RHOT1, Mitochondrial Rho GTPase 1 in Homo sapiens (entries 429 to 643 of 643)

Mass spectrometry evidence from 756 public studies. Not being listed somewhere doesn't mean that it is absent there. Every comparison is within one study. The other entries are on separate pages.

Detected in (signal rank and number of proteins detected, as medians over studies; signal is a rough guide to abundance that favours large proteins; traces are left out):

- UM-UC-3 cells [rank 3400 of 5200 (1 study)]
- OCI-AML5 cells [rank 3700 of 5900 (1 study)]
- synovial membrane [rank 4000 of 7000 (1 study)]
- liver sinusoidal endothelial cells [rank 4000 of 6800 (1 study)]
- H4 cells [rank 3400 of 5100 (1 study)]
- lung tumor [rank 3700 of 5900 (2 studies, 2700 to 4700)]
- skull [rank 3500 of 5100 (1 study)]
- transplanted colon organoids [rank 4000 of 6700 (1 study)]
- hTERT RPE-1 cells [rank 4300 of 7800 (2 studies, 3600 to 4900)]
- ovarian tumor [rank 4100 of 7300 (3 studies, 3500 to 4700)]
- Calu-3 cells (Homo sapiens with Severe acute respiratory syndrome coronavirus 2) [rank 4200 of 7400 (3 studies, 4000 to 4300)]
- metastatic pancreatic ductal adenocarcinoma tumor [rank 4000 of 7000 (1 study)]
- Huh7 cells (Homo sapiens with MERS coronavirus) [rank 4000 of 6900 (1 study)]
- pleura [rank 3600 of 5500 (1 study)]
- OVCAR-8 cells [rank 3800 of 6000 (1 study)]
- cultured cancer cells [rank 4400 of 8300 (1 study)]
- H1299 cells [rank 4200 of 7500 (2 studies, 3800 to 4600)]
- head and neck squamous cell carcinoma tumor [rank 4700 of 9200 (1 study)]
- IGROV1 cells [rank 3600 of 5200 (1 study)]
- KG-1a cells [rank 3800 of 6000 (1 study)]
- testis [rank 3800 of 5700 (1 study)]
- jejunal enteroids [rank 4100 of 6700 (1 study)]
- MD55A3 cells [rank 4400 of 7700 (1 study)]
- TIG-3 cells [rank 4100 of 6700 (1 study)]
- Flp-In T-REx 293 cells [rank 4600 of 8300 (1 study)]
- Caco-2 cells (Homo sapiens with Severe acute respiratory syndrome coronavirus 2) [rank 4300 of 7400 (1 study)]
- KM12L4a cells [rank 3800 of 5600 (1 study)]
- umbilical vein endothelial cells [rank 3900 of 5900 (3 studies, 3300 to 4300)]
- 1BR3-hTERT cells [rank 4400 of 7400 (1 study)]
- tumor pericytes [rank 3900 of 5600 (1 study)]
- Mono-Mac-6 cells [rank 4000 of 6000 (1 study)]
- mesenchymal stem cells [rank 4300 of 6900 (2 studies, 4200 to 4400)]
- stem cell-derived cerebral organoids [rank 3900 of 5600 (1 study)]
- OECM-1 cells [rank 4200 of 6700 (1 study)]
- NCI-H1568 cells [rank 4400 of 7200 (1 study)]
- K029A cells [rank 4200 of 6600 (1 study)]
- foreskin fibroblasts [rank 4900 of 9000 (1 study)]
- JHOC-5 cells [rank 4300 of 6900 (2 studies, 3500 to 5200)]
- BT-549 cells [rank 4600 of 7500 (1 study)]
- MM6 cells [rank 4100 of 5900 (1 study)]
- HFFF-TERT fibroblasts (Homo sapiens with Human betaherpesvirus 5) [rank 4400 of 7000 (2 studies, 4100 to 4700)]
- OV81.2 cells [rank 4600 of 7200 (1 study)]
- gastric cancer cell lines [rank 4700 of 7500 (1 study)]
- MDA-MB-468 cells [rank 4500 of 6700 (3 studies, 2000 to 4800)]
- SNU-C5 cells [rank 4900 of 8000 (1 study)]
- SNU-C5 cells (Homo sapiens with Escherichia coli) [rank 5300 of 9100 (1 study)]
- HFFF2 cells [rank 4600 of 6700 (1 study)]
- NCI-H2030 cells [rank 5000 of 7900 (1 study)]
- IMR-90 cells [rank 4900 of 7500 (1 study)]
- MEL202 R625G-DEG cells [rank 5100 of 7900 (1 study)]
- osteoblasts [rank 4800 of 7100 (1 study)]
- OPM-2 cells [rank 5200 of 8100 (1 study)]
- THP-1 macrophages (Homo sapiens with Vaccinia virus) [rank 5000 of 7200 (1 study)]
- NCI-H1975 cells [rank 5200 of 7900 (1 study)]
- lymphoma cell lines [rank 5900 of 9100 (1 study)]
- KCNR cells [rank 5900 of 8700 (1 study)]
- MAST109 cells [rank 6000 of 8700 (1 study)]

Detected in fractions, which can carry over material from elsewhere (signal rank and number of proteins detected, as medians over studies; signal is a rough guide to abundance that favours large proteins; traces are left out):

- HCT116 cells, mitochondria [rank 370 of 2700 (1 study)]
- MOLM-13 cells, mitochondria [rank 340 of 2100 (1 study)]
- SH-SY5Y cells, mitochondria [rank 420 of 3000 (1 study)]
- retinal pigment epithelium, mitochondria-enriched fraction [rank 500 of 4100 (1 study)]
- glioblastoma cells, mitochondria-associated membranes [rank 720 of 7500 (1 study)]
- lung adenocarcinoma cell lines, membranes [rank 400 of 2200 (1 study)]
- fetal cortex cerebroids, insoluble extracellular matrix fraction [rank 460 of 2500 (1 study)]
- K562 cells, mitochondria [rank 540 of 3100 (1 study)]
- neuroblastoma xenograft, plasma membrane [rank 710 of 4500 (1 study)]
- U2OS cells, mitochondria [rank 540 of 2100 (1 study)]
- HEK293 cells, mitochondria [rank 840 of 5200 (4 studies, 390 to 1100)]
- P493-6 cells, membranes [rank 680 of 2700 (1 study)]
- IMR-5 cells, plasma membrane [rank 930 of 4500 (1 study)]
- HEK293T cells, mitochondria [rank 720 of 2700 (1 study)]
- Kelly cells, plasma membrane [rank 810 of 3400 (1 study)]
- fetal cortex cerebroids, cellular CHAPS-soluble fraction [rank 750 of 2700 (1 study)]
- angular gyrus, Sarkosyl-soluble fraction [rank 940 of 4000 (1 study)]
- angular gyrus, sarkosyl-insoluble fraction [rank 1300 of 7500 (1 study)]
- induced pluripotent stem cells, mitochondria-enriched membranes [rank 950 of 3300 (1 study)]
- cerebral cortex, synaptoneurosomes [rank 1200 of 5400 (1 study)]
- NGP cells, plasma membrane [rank 1300 of 5500 (1 study)]
- SH-SY5Y cells, plasma membrane [rank 1200 of 4600 (1 study)]
- HCT116 cells, nucleus [rank 1300 of 4700 (1 study)]
- SK-N-AS cells, plasma membrane [rank 1200 of 4400 (1 study)]
- engineered vascular tissue, ECM-enriched extract (guanidine) [rank 1700 of 7800 (1 study)]
- engineered vascular tissue, soluble extract [rank 1900 of 8100 (1 study)]

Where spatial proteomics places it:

- mitochondrion [NCI-H1568 cells, NCI-H1975 cells, NCI-H2009 cells, NCI-H727 cells, Flp-In 293 cells, MRC-5 cells, HFFF2 cells, U2OS cells, liver, HEK293 cells, SGBS adipocytes, A549 cells]
- mitochondrial membrane [HCC827 cells, MCF7 cells, NCI-H322 cells, U251 cells]

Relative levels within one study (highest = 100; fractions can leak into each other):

- biliary tract cancer cell lines 100, central nervous system cancer cell lines 81, thyroid cancer cells 79, pleura cancer cell lines 73, down to haematopoietic and lymphoid cancer cell lines 44
- T47D cells 100, HCC1419 cells 61, MDA-MB-157 cells 55, HCC38 cells 53, down to SUM149PT cells 38
- hepatocytes 100, Kupffer cells 57, hepatic stellate cells 29, liver sinusoidal endothelial cells 10
- RS4;11 cells cell surface 100, BEL-1 cells cell surface 62, REH cells cell surface 53, SUP-B15 cells cell surface 37, down to BV-173 cells cell surface 31
- HL-60 cells 100, HEL92.1.7 cells 64, SET-2 cells 64, ML-2 cells 62, down to MM6 cells 25
- TT cells 100, COR-L24 cells 51, SU.86.86 cells 38, KYSE-270 cells 27
- Jurkat cells 100, CAL-33 cells 43, SK-N-AS cells 25, HEK293T cells 22
- vertebra 100, pelvis 75, skull 49
- adipocytes 100, white adipose tissue 48, stromal vascular fraction 37
- SNU-182 cells 100, SNU-387 cells 97, HepG2 cells 82, HuH-6 cells 63, down to Hep3B cells 34
- AsPC-1 cells 100, SW1990 cells 91, Panc 10.05 cells 79, PANC-1 cells 71, down to HPAC cells 18
- SNU-182 cells 100, SNU-387 cells 97, HepG2 cells 82, Huh-6 cells 64, down to Hep3B cells 34

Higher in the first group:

- human 1BR3-hTERT immortalized fibroblasts; 6 Gy irradiation (48 h) vs untreated, in PBRM1 knockout cells: 1.4-fold (n=2)
- human A549 lung adenocarcinoma cells pre-treated with interferon alpha; RTCB knockout vs non-targeting control, both pre-treated with interferon alpha: 1.8-fold (n=4)
- human bone marrow-derived mesenchymal stromal cells expanded in culture; adipogenic differentiation (14 days) vs undifferentiated: 2.2-fold (n=5)
- cortical neurons differentiated from human induced pluripotent stem cells vs neural progenitor cells differentiated from human induced pluripotent stem cells; neurons vs neural progenitor cells: 5-fold (n=6)
- 10-week cortical organoids differentiated from human induced pluripotent stem cells vs human induced pluripotent stem cells (UCLiOO017-A-1 line); cortical organoids (IDMA medium) vs undifferentiated iPSCs: 7-fold (n=3)
- 10-week cortical organoids differentiated from human induced pluripotent stem cells vs human induced pluripotent stem cells (UCLiOO017-A-1 line); cortical organoids (BrainPhys medium) vs undifferentiated iPSCs: 11-fold (n=3)
- human neural stem cells differentiated in culture for 14 days vs human neural stem cells in culture; 14 days of differentiation (PBS) vs undifferentiated: 2-fold (n=3)
- human neocortex-derived neuroepithelial stem cell cultures; 30 days of differentiation vs undifferentiated stem cells: 5.2-fold (n=3)
- human neocortex-derived neuroepithelial stem cell cultures; 60 days of differentiation vs undifferentiated stem cells: 6.7-fold (n=3)
- human neocortex-derived neuroepithelial stem cell cultures; 90 days of differentiation vs undifferentiated stem cells: 8.2-fold (n=3)
- human neocortex-derived neuroepithelial stem cell cultures; 120 days of differentiation vs undifferentiated stem cells: 7.2-fold (n=2)
- adipocytes differentiated in culture from stromal vascular fraction cells of human subcutaneous adipose tissue; rosiglitazone vs solvent control: 2.2-fold (n=7)
- human HCC827 lung adenocarcinoma cells; gefitinib-resistant HCC827/GR vs parental HCC827: 10-fold (n=3)
- human HEK293T cells; chronic heat stress 39 °C for 4 days vs 37 °C, wild type: 1.8-fold (n=3)
- human HEK293T cells; chronic heat stress 39 °C for 1 day vs 37 °C, Hsp90α knockout: 1.6-fold (n=3)
- human HEK293T cells; chronic heat stress 39 °C for 4 days vs 37 °C, Hsp90α knockout: 1.8-fold (n=3)
- human HEK293T cells; chronic heat stress 39 °C for 4 days vs 37 °C, Hsp90β knockout: 1.9-fold (n=3)
- human HT-1080 fibrosarcoma cells; miR-940 overexpression vs control pre-miR transfection: 1.8-fold (n=4)
- induced hepatocytes differentiated from human iPSCs in culture vs human induced pluripotent stem cells; induced hepatocytes vs iPSCs, both control: 1.9-fold (n=5)
- human hiPSC-derived Ngn2-induced neurons vs human hiPSCs; Ngn2-induced neurons (18 days) vs hiPSCs: 2.1-fold (n=2)
- H9 human embryonic stem cells differentiating into induced neurons by NGN2 induction; day 4 vs day 0 of neuronal differentiation: 1.5-fold (n=2)
- H9 human embryonic stem cells differentiating into induced neurons by NGN2 induction; day 6 vs day 0 of neuronal differentiation: 1.6-fold (n=2)
- H9 human embryonic stem cells differentiating into induced neurons by NGN2 induction; day 8 vs day 0 of neuronal differentiation: 1.8-fold (n=2)
- H9 human embryonic stem cells differentiating into induced neurons by NGN2 induction; day 10 vs day 0 of neuronal differentiation: 1.9-fold (n=2); this study has 2 more such comparisons
- human iPSC-derived NGN2-induced glial-free excitatory neurons (igNeurons) differentiated from iPSCs; 9 days of differentiation vs undifferentiated iPSCs: 13-fold (n=3)
- human iPSC-derived cells carrying doxycycline-inducible NGN2, cultured feeder-free; day 7 of neuronal induction vs undifferentiated iPSCs: 2.5-fold (n=3)
- human iPSC-derived cells carrying doxycycline-inducible NGN2, cultured feeder-free; day 14 of neuronal induction vs undifferentiated iPSCs: 2.9-fold (n=3)
- human induced pluripotent stem cells 201B7 vs human dermal fibroblasts HDF1388 in culture; iPSC 201B7 vs parental dermal fibroblasts: 1.5-fold (n=3)
- human iPSC-derived cardiomyocytes; day 60 vs day 5 of maturation, wild type: 28-fold (n=3)
- human iPSC-derived cardiomyocytes; day 60 vs day 5 of maturation, cTnC D65A mutant: 35-fold (n=3)
- human KOLF2.1J iPSCs differentiated into neurons in culture; day 7 of neuronal differentiation vs undifferentiated iPSCs: 2.8-fold (n=5)
- human KOLF2.1J iPSCs differentiated into neurons in culture; day 10 of neuronal differentiation vs undifferentiated iPSCs: 2.5-fold (n=5)
- human KOLF2.1J iPSCs differentiated into neurons in culture; day 14 of neuronal differentiation vs undifferentiated iPSCs: 2.9-fold (n=5)
- human KOLF2.1J iPSCs differentiated into neurons in culture; day 21 of neuronal differentiation vs undifferentiated iPSCs: 3.4-fold (n=5)
- human KOLF2.1J iPSCs differentiated into neurons in culture; day 28 of neuronal differentiation vs undifferentiated iPSCs: 4-fold (n=5)
- human NGN3-inducible iPSC-derived neurons (NGN3m line) differentiated in culture; day 5 vs day 0 of doxycycline-induced NGN3 differentiation: 1.9-fold (n=3)
- human Ff-I01 iPSCs differentiated into hepatocyte-like cells in 2D culture; day 7 of differentiation vs day 0 iPSCs: 1.3-fold (n=3)
- human Ff-I01 iPSCs differentiated into hepatocyte-like cells in 2D culture; day 9 of differentiation vs day 0 iPSCs: 1.3-fold (n=3)
- human Ff-I01 iPSCs differentiated into hepatocyte-like cells in 2D culture; day 11 of differentiation vs day 0 iPSCs: 1.6-fold (n=3)
- human Ff-I01 iPSCs differentiated into hepatocyte-like cells in 2D culture; day 13 of differentiation vs day 0 iPSCs: 1.8-fold (n=3)
- human Ff-I01 iPSCs differentiated into hepatocyte-like cells in 2D culture; day 17 of differentiation vs day 0 iPSCs: 2-fold (n=2)
- human jejunal enteroids derived from adult stem cells; apical-out suspension culture vs Matrigel culture, both in differentiation medium for 6 days: 2-fold (n=4)
- immortalized human KM155C25 skeletal muscle satellite cells; differentiation day 1 (24 h) vs proliferating myoblasts (day -1): 1.3-fold (n=3)
- immortalized human KM155C25 skeletal muscle satellite cells; differentiation day 2 (48 h) vs proliferating myoblasts (day -1): 1.3-fold (n=3)
- fresh-frozen tumour tissue from patients with liver or bile duct cancers; hepatocellular carcinoma vs intrahepatic cholangiocarcinoma on normal liver: 2.1-fold (n=6)
- human LNCaP prostate cancer cells vs human RWPE-1 benign prostate epithelial cells; LNCaP prostate cancer cells vs benign RWPE-1 cells, both in MEM: 1.7-fold (n=3)
- human LUHMES cells differentiated towards neurons in culture; day 15 of differentiation vs day 0, wild type: 2.5-fold (n=3)
- human NB1 neuroblastoma cells; ALKAL2 with lorlatinib vs ALKAL2 alone, 24 h: 1.3-fold (n=2)
- human PaTu-8902 pancreatic cancer cells; 500 nM brequinar (7 days) vs DMSO: 1.3-fold (n=3)
- human PaTu-8902 pancreatic cancer cells; 5 uM brequinar (7 days) vs DMSO: 1.4-fold (n=3)
- human PaTu-8988T pancreatic cancer cells; 5 uM brequinar (24 h) vs DMSO: 1.4-fold (n=3)
- human RD embryonal rhabdomyosarcoma cells; STAU1 knockdown vs control: 1.9-fold (n=3)
- human ReNcell neural stem cells differentiated into neurons; day 3 vs day 0 of neuronal induction, 2D culture: 1.6-fold (n=2)
- human ReNcell neural stem cells differentiated into neurons; day 8 vs day 0 of neuronal induction, 2D culture: 1.8-fold (n=2)
- human ReNcell neural stem cells differentiated into neurons; day 18 vs day 0 of neuronal induction, 2D culture: 1.7-fold (n=2)
- human ReNcell neural stem cells differentiated into neurons; day 8 vs day 0 of neuronal induction, 3D culture: 1.4-fold (n=2)
- human ReNcell neural stem cells differentiated into neurons; day 18 vs day 0 of neuronal induction, 3D culture: 1.6-fold (n=2)
- human SH-SY5Y neuroblastoma cells; differentiated vs undifferentiated, wild type: 1.8-fold (n=3)
- human SH-SY5Y neuroblastoma cells; retinoic acid in 10% FBS for 6 days vs undifferentiated: 4-fold (n=3)
- human SH-SY5Y neuroblastoma cells; retinoic acid then retinoic acid plus TPA in 10% FBS for 6 days vs undifferentiated: 3-fold (n=3)
- human SH-SY5Y neuroblastoma cells; retinoic acid in 3% FBS for 6 days vs undifferentiated: 2.7-fold (n=3)
- human SH-SY5Y neuroblastoma cells; retinoic acid then retinoic acid plus TPA in 3% FBS for 6 days vs undifferentiated: 2.3-fold (n=3)
- human SH-SY5Y neuroblastoma cells; differentiation for 10 days vs undifferentiated, wild type: 1.7-fold (n=3)
- in vitro stimulated primary human T cells; chronic vs acute stimulation at day 6: 2.1-fold (n=3)
- PMA-differentiated human THP-1 macrophages vs human THP-1 cells; PMA-differentiated M0 macrophages vs undifferentiated THP-1 monocytes: 2.1-fold (n=3)
- human WaGa Merkel cell carcinoma cells; TA shRNA knockdown vs no knockdown, both with doxycycline for 9 days: 1.5-fold (n=3)

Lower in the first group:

- BRAF-inhibitor-resistant human A375R melanoma cells selected with PLX4032; CR-1-31-B (10 nM, 36 h) vs DMSO: 1.6-fold (n=4)
- primary B cells isolated from human peripheral blood and cultured; EBV infection (2 days) vs uninfected: 1.5-fold (n=3)
- primary B cells isolated from human peripheral blood and cultured; EBV infection (4 days) vs uninfected: 1.8-fold (n=3)
- primary B cells isolated from human peripheral blood and cultured; EBV infection (7 days) vs uninfected: 2-fold (n=3)
- primary B cells isolated from human peripheral blood and cultured; EBV infection (14 days) vs uninfected: 1.8-fold (n=3)
- engineered cardiac microtissues from human embryonic stem cell-derived cardiomyocytes and fibroblasts; hESC-macrophage engraftment vs no macrophages, day 3: 1.8-fold (n=7)
- human HCT116 colorectal cancer cells; BRG1 knockout after 8 months vs early time point: 1.4-fold (n=2)
- human HEK293 cells; MFN2 knockout vs wild type: 1.5-fold (n=5)
- human HT-29 colorectal adenocarcinoma cells; 50 µM mitragynine (24 h) vs DMSO vehicle: 1.9-fold (n=5)
- human Huh7.5 hepatoma cells transduced with lentivirus; dengue virus 2 infection vs mock, in empty-vector control cells: 2.3-fold (n=5)
- human K029A melanoma cells; chronic BRAF-inhibitor resistant vs parental, both DMSO-treated: 1.5-fold (n=3)
- human K562 chronic myeloid leukemia cells and their imatinib-resistant derivative ImR; imatinib-resistant ImR vs parental K562, both drug-free: 1.4-fold (n=4)
- kidney organoids differentiated from human induced pluripotent stem cells; day 34 vs day 22 of differentiation: 1.6-fold (n=3)
- primary human myotubes differentiated in culture from skeletal muscle myoblasts in serum-free medium; IGF1 supplementation vs none, day 3 of differentiation: 2-fold (n=4)
- laser-microdissected cells from formalin-fixed prostate tissue of a patient with signet ring cell carcinoma; signet ring carcinoma cells vs non-cancerous epithelial cells: 2.3-fold (n=3)
- human induced pluripotent stem cell-derived retinal pigment epithelium monolayers; 48 h after enzymatic dissociation vs undissociated monolayer: 1.4-fold (n=3)
- human SKOV3-IP1 ovarian cancer cells; 500 nM decitabine vs untreated: 1.8-fold (n=3)
- human U251 glioblastoma cells under continuous temozolomide treatment; temozolomide for 6 days vs untreated: 1.6-fold (n=5)
- chromatin fraction of human U2OS ARH3 knockout cells; olaparib vs DMSO, both ARH3 knockout with 90 min H2O2: 1.9-fold (n=4)
- tissue-engineered human veins; reconditioning with whole blood vs decellularized: 1.8-fold (n=15)

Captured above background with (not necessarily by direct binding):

- anti-FLAG pull-downs from human AC16 cardiomyocytes; FLAG-PLIN5 pull-down vs FLAG-β-Gal pull-down: quantified only in PLIN5 wt IP (n=3)
- anti-FLAG pull-downs from human BT-12 atypical teratoid rhabdoid tumor cells; 3xFLAG-AMBRA1 pull-down vs 3xFLAG alone, both with pevonedistat: 2.3-fold (n=5)
- anti-FLAG pull-downs from human BT-16 atypical teratoid rhabdoid tumor cells; 3xFLAG-AMBRA1 pull-down vs 3xFLAG alone: 2.1-fold (n=5)
- anti-FLAG pull-downs from human CHLA-266 atypical teratoid rhabdoid tumor cells; 3xFLAG-AMBRA1 pull-down vs 3xFLAG alone: 2.2-fold (n=5)
- anti-HA pull-downs from human cultured cells arrested in mitosis with nocodazole and treated with BI-2536; PLK1-3HA pull-down vs control pull-down: 4.7-fold (n=6)
- tagged-bait pull-downs from human Flp-In T-REx 293 cells; ADAR1 p110 EAA mutant bait vs GFP control bait, no interferon: 4.1-fold (n=3)
- GFP-Trap pull-downs from human HEK-293 T-REx Flp-In cells; GFP-METTL9 pull-down vs GFP alone: 18-fold (n=3)
- anti-Strep pull-downs from human HEK293 Flp-In T-REx cells inducibly expressing SH-tagged bait; SH-SZT2 pull-down (starved) vs SH-GFP pull-down: quantified only in SZT2 starved (n=6)
- anti-FLAG pull-downs of mitochondria from human HEK293 Flp-In T-REx cells; FLAG-TOM20 pull-down vs control pull-down: 8.2-fold (n=4)
- antibody-guided proximity-labeling pull-downs from human HEK293T cells; anti-SSBP1 antibody vs control IgG: 4.9-fold (n=3)
- antibody-guided proximity-labeling pull-downs from human HEK293T cells; anti-TOMM20 antibody vs control IgG: 5.7-fold (n=3)
- anti-FLAG pull-downs from mitochondria of human HEK293T cells; TOMM22-FLAG pull-down vs empty vector control: 17-fold (n=3)
- anti-FLAG pull-downs from mitochondria of human HEK293T cells; TOMM22-FLAG pull-down vs empty vector pull-down: 8.7-fold (n=4)
- anti-FLAG pull-downs from mitochondria of human HEK293T cells; TOMM22-FLAG pull-down vs empty vector pull-down, both after tBu-PhoX crosslinking: quantified only in TOMM22-FLAG crosslinked (n=5)
- APEX2 proximity-labelling streptavidin pull-downs from human U2OS Flp-In T-REx cells expressing mitochondria-anchored FRB-FIS1; APEX2-ULK1-K46I vs APEX2 alone, both tethered to mitochondria: 3.8-fold (n=3)

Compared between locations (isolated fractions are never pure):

- Homo sapiens A549 cells; late vs early endosomes, infected without amphotericin B: 2-fold lower (n=3)
- Homo sapiens; primary adipocytes vs stromal vascular fraction: 2.4-fold higher (n=7)
- extracellular vesicles isolated by density gradient from postmortem brain tissue of individuals with Alzheimer's disease; density fraction 7 (mitochondria-enriched EVs) vs fraction 4 (endo-lysosomal-enriched EVs): 1.5-fold higher (n=8)
- extracellular vesicles isolated by density gradient from postmortem brain tissue of individuals with Alzheimer's disease; density fraction 8 vs fraction 1: 3.6-fold higher (n=5)
- Homo sapiens CD4+ T cells; membrane/organelle fraction vs cytosol, resting cells: 4.1-fold higher (n=3)
- Homo sapiens HEK293F cells; nuclear fraction vs cytoplasmic fraction: 3.1-fold higher (n=4)
- Homo sapiens; hepatic stellate cells vs hepatocytes: 3.2-fold lower (n=3)
- Homo sapiens; HepG2 cells vs PH5CH hepatocytes: 1.6-fold higher (n=3)
- Homo sapiens; liver sinusoidal endothelial cells vs hepatocytes: 9.6-fold lower (n=3)
- Homo sapiens; hSYN1::dTomato+ neurons vs SOX2::EGFP+ progenitors at day 60: 1.5-fold higher (n=3)
- Homo sapiens; hSYN1::dTomato+ neurons vs SOX2::EGFP+ progenitors at day 90: 1.4-fold higher (n=3)
- Homo sapiens; hSYN1::dTomato+ neurons vs SOX2::EGFP+ progenitors at day 120: 1.3-fold higher (n=3)
- Homo sapiens; islets vs exocrine tissue, non-pregnant: 2.3-fold higher (n=6)
- Homo sapiens cell surface; RS4;11 B-ALL cells vs EBV B lymphoblastoid cells: 2.7-fold higher (n=3)
- Homo sapiens; skull vs pelvis: 1.5-fold lower (n=15)
- Homo sapiens; skull vs vertebra: 2-fold lower (n=15)

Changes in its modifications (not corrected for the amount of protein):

- Y465 phosphotyrosine (Q8IXI2): orthotopic xenograft tumours of human HPAF-II pancreatic cancer cells in NSG mice; ETC-159 (56 h) vs vehicle: quantified only in vehicle (n=5)